# Ixodes ricinus Putative cell adhesion molecule (A0A147BXB7)

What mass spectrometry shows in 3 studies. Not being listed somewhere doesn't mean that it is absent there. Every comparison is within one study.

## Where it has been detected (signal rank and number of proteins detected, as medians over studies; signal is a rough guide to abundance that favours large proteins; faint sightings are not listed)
midgut	no. 160 of 310 (2 studies, 100 to 230)

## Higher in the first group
5 days of feeding vs unfed, in midgut of adult female Ixodes ricinus ticks: quantified only in 5 days fed (n=3)
6 days after detachment vs unfed, in midgut of adult female Ixodes ricinus ticks: quantified only in 6 days after detach (n=3)